Zea mays LOC103635086, ATP citrate synthase

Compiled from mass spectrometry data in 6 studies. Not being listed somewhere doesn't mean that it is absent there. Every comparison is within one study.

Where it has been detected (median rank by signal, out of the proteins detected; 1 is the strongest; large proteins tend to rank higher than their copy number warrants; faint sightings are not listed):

root (Zea mays with Herbaspirillum seropedicae) — rank 110 of 1000 (1 study)
root — rank 160 of 1600 (4 studies, 76 to 240)
leaf — rank 200 of 1500 (1 study)

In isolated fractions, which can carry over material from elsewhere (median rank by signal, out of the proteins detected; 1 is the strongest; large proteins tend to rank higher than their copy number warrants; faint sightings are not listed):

root apoplast, apoplastic fluid — rank 100 of 1200 (1 study)